**Hnrnpk (Heterogeneous nuclear ribonucleoprotein K) in Mus musculus [P61979] (entries 1 to 201 of 604)**

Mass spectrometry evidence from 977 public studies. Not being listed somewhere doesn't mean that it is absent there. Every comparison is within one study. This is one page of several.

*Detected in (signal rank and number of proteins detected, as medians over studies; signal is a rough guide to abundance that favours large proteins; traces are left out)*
- embryonic cerebral cortex; #22 of 6200 (2 studies, 10 to 33)
- activated CD4+ T cells; #20 of 4600 (2 studies, 17 to 23)
- somites; #26 of 7500 (1 study)
- spleen B cells; #24 of 5900 (2 studies, 21 to 28)
- neocortex; #25 of 5100 (1 study)
- cortical GFP-negative cells; #22 of 3900 (2 studies)
- bone marrow pro/pre-B cells; #24 of 4200 (1 study)
- blood progenitor cells; #35 of 8300 (1 study)
- anterior presomitic mesoderm; #35 of 7500 (1 study)
- embryo head; #35 of 7400 (1 study)
- head; #31 of 5800 (1 study)
- activated splenocytes; #30 of 5000 (1 study)
- dentate gyrus granule cell layer; #26 of 3700 (1 study)
- splenic marginal zone B cells; #30 of 4900 (1 study)
- marginal zone B cells; #30 of 4900 (1 study)
- rod photoreceptors; #14 of 1100 (1 study)
- preMegE bone marrow progenitors; #28 of 4200 (1 study)
- neural progenitor cells; #21 of 2400 (3 studies, 16 to 51)
- tail tendon; #21 of 2300 (1 study)
- retinal progenitor cells; #30 of 4700 (1 study)
- forebrain excitatory neurons; #30 of 4700 (1 study)
- thymus; #39 of 7800 (3 studies, 30 to 54)
- type II pneumocytes; #18 of 1600 (1 study)
- MutuDC cells; #37 of 6400 (1 study)
- posterior presomitic mesoderm; #41 of 7400 (1 study)
- gastruloids; #34 of 5000 (1 study)
- inhibitory forebrain neurons; #30 of 3800 (1 study)
- pancreatic epithelial cells; #36 of 5400 (1 study)
- naive CD4+ T cells; #29 of 3500 (4 studies, 14 to 43)
- Ba/F3 cells; #36 of 4900 (3 studies, 34 to 130)
- preCFU-E bone marrow progenitors; #35 of 4400 (1 study)
- B cells; #41 of 6000 (3 studies, 37 to 45)
- CLU177 cells; #35 of 4100 (1 study)
- cancer-associated fibroblasts; #42 of 5500 (1 study)
- Th2 cells; #48 of 7200 (2 studies, 35 to 61)
- kidney medullary cells; #38 of 4200 (1 study)
- round spermatids; #46 of 6100 (2 studies, 37 to 55)
- ovary; #49 of 6900 (2 studies, 22 to 76)
- cytotoxic T cells; #48 of 6600 (5 studies, 40 to 51)
- activated B cells; #52 of 7800 (2 studies, 45 to 60)
- neural retina; #48 of 6200 (2 studies, 41 to 56)
- cortical neurons (Mus musculus with West Nile virus); #43 of 4800 (1 study)
- neural stem cells; #37 of 3600 (4 studies, 5 to 43)
- naive CD8+ T cells; #43 of 4700 (2 studies, 34 to 52)
- Hoxb8-FL cells; #32 of 2600 (1 study)
- glomeruli; #62 of 9700 (1 study)
- CGR8 cells; #50 of 6000 (1 study)
- bone marrow inflammatory monocytes; #53 of 6700 (1 study)
- Hoxb8 progenitor cells; #45 of 4800 (1 study)
- AML cells; #49 of 5600 (1 study)
- T cells; #48 of 5100 (4 studies, 33 to 93)
- MEF cells; #48 of 5100 (1 study)
- induced regulatory T cells; #42 of 3800 (1 study)
- primary myoblasts; #50 of 5000 (2 studies, 43 to 56)
- Th17 cells; #48 of 4600 (2 studies, 32 to 63)
- C2C12 cells; #55 of 6100 (2 studies, 51 to 59)
- muscle stem cells; #55 of 5900 (2 studies, 27 to 83)
- fetal liver HSPCs; #45 of 3800 (1 study)
- microglia; #56 of 5600 (10 studies, middle half 43 to 110)
- Neuro-2a cells; #54 of 5200 (4 studies, 30 to 83)
- spleen T cells; #46 of 3300 (1 study)
- pre-B cells; #44 of 3000 (2 studies, 32 to 56)
- testis; #58 of 5200 (9 studies, middle half 45 to 100)
- spinal cord stem cell cultures; #57 of 4900 (1 study)
- hematopoietic stem cells; #32 of 1500 (3 studies, 13 to 91)
- pluripotent stem cells; #69 of 7000 (1 study)
- cone photoreceptors; #28 of 1100 (1 study)
- intestinal epithelial cells; #73 of 7300 (1 study)
- intestinal organoids; #58 of 4600 (3 studies, 26 to 63)
- spermatocytes; #73 of 7000 (1 study)
- liver endothelial cells; #56 of 4100 (1 study)
- hippocampal CA pyramidal cell layer; #54 of 3800 (1 study)
- glomerular endothelial cells; #56 of 4000 (1 study)
- kidney glomerulus; #83 of 8800 (1 study)
- spleen; #69 of 6100 (13 studies, middle half 58 to 100)
- iKras PDAC cells; #64 of 5100 (1 study)
- forearm bone; #72 of 6400 (1 study)
- bEnd.3 cells; #66 of 5300 (2 studies, 56 to 76)
- mast cells; #75 of 6600 (1 study)
- embryonic stem cells; #66 of 4900 (26 studies, middle half 46 to 110)
- CT26 cells; #43 of 2100 (1 study)
- CD4+ T cells; #74 of 6100 (9 studies, middle half 57 to 80)
- colon (Mus musculus with Citrobacter rodentium); #66 of 4700 (1 study)
- pelvis; #75 of 6100 (1 study)
- splenic CD4+ T cells; #40 of 1700 (1 study)
- fibroblasts; #79 of 6400 (2 studies, 41 to 120)
- pancreatic islets; #74 of 5500 (7 studies, 18 to 160)
- RAW264.7 cells; #62 of 3800 (6 studies, 50 to 87)
- cortical neurons; #71 of 4900 (9 studies, middle half 53 to 100)
- mIMCD-3 cells; #72 of 5100 (2 studies, 42 to 100)
- CD8+ T cells; #84 of 6500 (15 studies, middle half 46 to 110)
- T-cell blasts; #67 of 4100 (1 study)
- hepatoma cells; #99 of 8600 (1 study)
- pancreatic cancer cells; #90 of 7100 (1 study)
- podocytes; #82 of 5500 (2 studies, 65 to 98)
- renal proximal tubule cells; #50 of 2000 (1 study)
- γδT17 cells; #87 of 6100 (1 study)
- LM3 cells; #85 of 5800 (1 study)
- RIL-175 cells; #49 of 1900 (1 study)
- neuroblastoma tumor; #100 of 8200 (2 studies, 75 to 130)
- blastocyst; #73 of 4200 (5 studies, 29 to 120)
- astrocytes; #94 of 6800 (2 studies, 32 to 160)
- large intestine; #99 of 7300 (1 study)
- cortical cultures; #60 of 2700 (2 studies, 25 to 95)
- primary neurons; #83 of 5000 (2 studies, 72 to 94)
- Y1 cells; #70 of 3400 (1 study)
- lung tumor; #86 of 5000 (2 studies, 31 to 140)
- distal colon; #94 of 6000 (1 study)
- embryonic fibroblasts; #85 of 4800 (26 studies, middle half 57 to 100)
- mammary tumor cells; #64 of 2800 (2 studies, 53 to 76)
- mini-oocytes; #96 of 6000 (1 study)
- cortical thymic epithelial cells; #67 of 2900 (1 study)
- BV-2 cells; #97 of 6000 (5 studies, 63 to 160)
- spinal cord neural stem cells; #92 of 5400 (1 study)
- activated T cells; #60 of 2300 (1 study)
- retina; #70 of 3100 (15 studies, middle half 56 to 78)
- bone marrow stromal cells; #36 of 800 (1 study)
- hippocampal neurons; #110 of 7300 (2 studies, 41 to 180)
- cortical cultures (Mus musculus with Human alphaherpesvirus 1); #82 of 4100 (1 study)
- proximal colon; #99 of 5900 (1 study)
- blood basophils; #79 of 3700 (1 study)
- Pfa1 cells; #83 of 4100 (1 study)
- forepaw; #77 of 3500 (1 study)
- skin fibroblasts; #96 of 5400 (1 study)
- KP-1 cells; #79 of 3600 (1 study)
- tenocytes; #100 of 6200 (1 study)
- alveolar type 2 cells; #81 of 3700 (1 study)
- cochlea; #48 of 1300 (1 study)
- Pfa1 embryonic fibroblasts; #59 of 1900 (1 study)
- kidney abscess (Mus musculus with Staphylococcus aureus); #62 of 2100 (1 study)
- peritoneal mast cells; #93 of 4700 (1 study)
- NIH-3T3 cells; #89 of 4300 (9 studies, middle half 73 to 98)
- natural killer cells; #92 of 4600 (2 studies, 67 to 120)
- bone marrow monocytes; #89 of 4100 (1 study)
- muscle satellite cells; #73 of 2700 (1 study)
- abscess interface (Mus musculus with Staphylococcus aureus); #66 of 2200 (1 study)
- mesangial cells; #84 of 3500 (1 study)
- BMA3.1A7 cells; #110 of 5500 (1 study)
- immortalized bone marrow-derived macrophages; #96 of 4400 (5 studies, 42 to 100)
- colon crypt stem cells; #58 of 1600 (1 study)
- NCU10K cells; #89 of 3600 (1 study)
- calvaria; #100 of 4600 (1 study)
- EpH4 cells; #64 of 1800 (1 study)
- MIN6 cells; #120 of 5600 (2 studies, 81 to 150)
- macrophages; #110 of 5500 (2 studies, 71 to 160)
- RAW264.7 cells (Mus musculus with Streptococcus suis); #82 of 2800 (1 study)
- 3T3-L1 adipocytes; #85 of 3000 (1 study)
- back skin; #94 of 3600 (1 study)
- cortical projection neurons; #60 of 1400 (1 study)
- dendritic cells; #39 of 560 (1 study)
- Hepa 1-6 cells; #130 of 6100 (2 studies)
- B16-F10 cells; #140 of 7400 (1 study)
- PMJ2-R cells; #33 of 370 (1 study)
- small cell lung cancer cells; #130 of 5700 (1 study)
- brain endothelial cells; #98 of 3100 (7 studies, 33 to 110)
- MPC3 cells; #89 of 2500 (1 study)
- peritoneal exudate cells; #120 of 4700 (1 study)
- reprogrammed hepatocytes; #110 of 3800 (1 study)
- suprachiasmatic nucleus; #70 of 1500 (1 study)
- dorsal root ganglion macrophages; #78 of 1900 (1 study)
- lymph node fibroblastic reticular cells; #97 of 2800 (1 study)
- spermatogonia; #140 of 5900 (2 studies, 110 to 180)
- cardiac outflow tract; #150 of 6200 (1 study)
- cecum; #120 of 4200 (1 study)
- cortico-hippocampal neurons; #120 of 3800 (1 study)
- liver sinusoidal endothelial cells; #150 of 6500 (1 study)
- lymph node T cells; #160 of 7000 (1 study)
- forebrain; #130 of 4700 (2 studies)
- preosteoclasts; #140 of 5600 (1 study)
- calvarial osteoblasts; #130 of 4800 (1 study)
- stomach; #170 of 7700 (3 studies, 120 to 360)
- bone marrow neutrophils; #120 of 3700 (4 studies, 99 to 150)
- sublingual gland; #120 of 3900 (1 study)
- intestine; #160 of 6000 (4 studies, 76 to 990)
- intestinal dendritic cells; #48 of 580 (1 study)
- lens; #110 of 3100 (2 studies, 84 to 140)
- granulosa cells; #110 of 3200 (1 study)
- midbrain; #140 of 5100 (1 study)
- NSC-34 cells; #160 of 6300 (1 study)
- colon epithelium (Mus musculus with Citrobacter rodentium); #160 of 6300 (1 study)
- colon absorptive progenitor cells; #83 of 1600 (1 study)
- C2C12 myoblasts; #85 of 1700 (1 study)
- cardiac endothelial cells; #96 of 2100 (1 study)
- E0771 cells; #160 of 6000 (1 study)
- gonadal white adipocytes; #180 of 7600 (1 study)
- Hoxb8-derived neutrophils; #130 of 3900 (1 study)
- IMG microglial cells; #190 of 7700 (2 studies, 100 to 270)
- GT1-7 cells; #130 of 3700 (1 study)
- KPK cells; #130 of 3700 (1 study)
- bone marrow; #110 of 2600 (5 studies, 43 to 180)
- small intestine; #160 of 5200 (3 studies, 26 to 230)
- ileum; #86 of 1600 (3 studies, 74 to 120)
- colon secretory progenitor cells; #73 of 1100 (1 study)
- glomerulus; #140 of 4200 (5 studies, 64 to 280)
- pancreatic beta cells; #110 of 2700 (2 studies, 98 to 130)
- femur; #130 of 3700 (2 studies, 68 to 200)
- cultured microglia; #180 of 7000 (1 study)
- blood myeloid cells; #170 of 6000 (1 study)
- AML12 cells; #140 of 4100 (3 studies, 72 to 1100)
- hematopoietic progenitor cells; #180 of 6600 (1 study)
- MH22a cells; #180 of 6300 (1 study)